TIP2-3 (Aquaporin TIP2-3) in Zea mays [Q84RL6]

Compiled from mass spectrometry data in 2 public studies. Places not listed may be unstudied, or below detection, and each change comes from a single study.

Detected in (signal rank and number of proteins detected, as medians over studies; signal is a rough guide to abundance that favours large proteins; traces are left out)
root; #160 of 1600 (2 studies, 10 to 300)

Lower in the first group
low nitrogen (10% N) vs high nitrogen (100% N) [roots of popcorn inbred line P2 (high nitrogen use efficiency) at V6 stage]: 4.7× (n=3)
low nitrogen (10% N) vs high nitrogen (100% N) [roots of popcorn inbred line L80 (low nitrogen use efficiency) at V6 stage]: 2.6× (n=3)